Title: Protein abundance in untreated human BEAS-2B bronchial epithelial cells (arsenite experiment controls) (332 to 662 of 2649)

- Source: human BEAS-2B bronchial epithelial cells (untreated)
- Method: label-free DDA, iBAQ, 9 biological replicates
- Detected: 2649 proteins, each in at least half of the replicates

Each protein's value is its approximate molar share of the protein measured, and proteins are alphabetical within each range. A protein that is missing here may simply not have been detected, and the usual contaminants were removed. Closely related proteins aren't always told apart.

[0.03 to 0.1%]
AK2; ALYREF; ANXA11; BTF3; CACYBP; CANX; CAPG; CAV1; CD44; CHMP5; CYCS; DBI; DBNL; DDOST; DDX17; DEK; DENR; DHCR24; E5RI56 (S-phase kinase-associated protein 1); ELOC; EMD.
FAU; GDI2; GNB2; H1-10; HLA-A; HSPA4; JPT1; LSM3; PABPC1; PFN2; PGD; PPP2R1A; PRDX3; PSAP; PSMA3; PSMA4; PSMA5; RBX1; RPL10; RPL38; RPS10.
RPS23; S100A2; SH3BGRL3; SHMT2; SND1; SNRPD1; SNRPG/SNRPGP15; SOD1; SRSF4; SSR3; TLN1; TMPO; TRMT112; TUBB6; UBE2V1; UQCRH; VCL; VDAC2; XRCC5.

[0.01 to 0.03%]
AARS1; ABRACL; ACTN1; ACTR3; ADRM1; AHCY; AHNAK; ALCAM; ALDH3A2; ALDH9A1; ANP32B; ANXA6; AP2S1; APEX1; ARCN1; ARF4; ARL6IP5; ARL8B; ARPC5; ATIC; ATP1B3; ATP2A2; ATP5F1C; ATP5F1D; ATP5PB; ATP5PD.
ATP5PO; BASP1; BAX; BCAP31; BOLA2; BTF3L4; BUD31; C11orf98; C1QBP; CAPNS1; CAPZA2; CAVIN3; CBX5; CCT5; CDK1; CDKN2A; CETN2; CHMP4B; CHRAC1; CHTOP; CKAP4; CLTB; CMPK1; CNPY2; COPB2; COPG1.
COPS8; COPS9; COPZ1; CORO1C; COTL1; COX5A; COX5B; COX6C; CRIP2; CS; CSRP1; CTNNA1; CTSB; CTSZ; CTTN; CYB5A; CYB5B; DCXR; DDX21; DDX3X; DHCR7; DHX9; DNAJB1; DPM3; DPY30; DUT.
DYNLL1; DYNLRB1/DYNLRB2; ECHS1; EDF1; EEF1E1; EI24; EIF1/EIF1B; EIF2S3/EIF2S3B; EIF3C/EIF3CL; EIF3H; EIF3I; EIF3M; EIF4EBP1; ELAVL1; ELOVL1; ENY2; ERLIN2; ERP44; ETFA; ETFB; FABP5; FARSA; FDFT1; FEN1; FH; FKBP2.
FKBP3; FKBP5; FLNB; FSCN1; FTH1; G3BP1; G6PD; GAMT; GANAB; GAR1; GCSH; GMFB; GPX1; H1-1; H2AZ2/H2AZ1; HAT1; HDAC2; HDGF; HINT1; HINT2; HMGB3; HMGN1; HMGN2; HNRNPA3; HNRNPDL; HNRNPH3.
HP1BP3; HSPA6; HSPH1; HYOU1; ILF3; IQGAP1; KARS1; KHDRBS1; LAMTOR5; LMNB2; LPCAT1; LSM5; MANF; MAP4; MAT2A; MATR3; MCM3; MCM7; MGST1; MRTO4; MTHFD1; MTPN; MYDGF; NAPA; NASP; NDUFB10.
NHERF1; NOP56; NOP58; NPM3; NQO1; NUDC; NUDT5; NUTF2; OLA1; OXCT1; PABPN1; PAFAH1B3; PARP1; PDAP1; PDCD6; PDCD6IP; PDHB; PEA15; PFDN2; PFKP; PHB2; PITPNB; PLOD2; PPM1G; PPP1CA; PPP1CB.
PPP1R11; PPP1R14B; PRAF2; PRDX4; PRDX5; PRKAR1A; PRPF19; PSIP1; PSMB7; PSMC1; PSMC2; PSMC5; PSMD11; PSMD13; PSMD4; PSME1; PSME2; RAB10; RAB11B/RAB11A; RAB14; RAB18; RAB1A; RAB2A; RABAC1; RALY; RANGAP1.
RAP1B/RAP1BL; RBBP4; RBM3; RBM8A; RBMX/RBMXL1; REEP5; RHOC; RNPS1; RPL35A; RPLP1; RPS15; RPS28; RRBP1; RUVBL1; S100A13; S100A16; SARNP; SCAMP3; SEC61B; SEPTIN11; SEPTIN7; SEPTIN9; SF1; SF3B5; SKP1; SLC25A11.
SLC3A2; SNRNP70; SNU13; SNX3; SPTBN1; SRSF11; SRSF5; SRSF6; SSB; SSBP1; SSR4; SSRP1; SURF4; TARDBP; TCEA1; TMED9; TMEM205; TMX1; TNPO1; TOMM20; TPM2; TRA2B; TRIM28; TTC1; TUBB8; TUBG2/TUBG1.
TUFM; TXNDC5; UBE2M; UBE2N/UBE2NL; UBE2V2; UCHL3; UQCRC1; UQCRC2; VAMP8; ZYX.